bamA – Outer membrane protein assembly factor BamA in Pseudomonas aeruginosa

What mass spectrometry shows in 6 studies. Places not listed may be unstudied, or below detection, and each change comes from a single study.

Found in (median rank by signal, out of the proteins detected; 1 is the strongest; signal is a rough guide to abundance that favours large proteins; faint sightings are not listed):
- cultured cells: no. 310 of 2400 (6 studies, 46 to 1100)
- pellicle biofilm: no. 480 of 1800 (1 study)

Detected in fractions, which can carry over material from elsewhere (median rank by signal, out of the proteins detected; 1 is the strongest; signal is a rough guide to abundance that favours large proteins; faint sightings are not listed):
- cultured cells, outer membrane: no. 34 of 490 (1 study)
- cultured cells, polyphosphate granule-enriched pellet: no. 190 of 720 (1 study)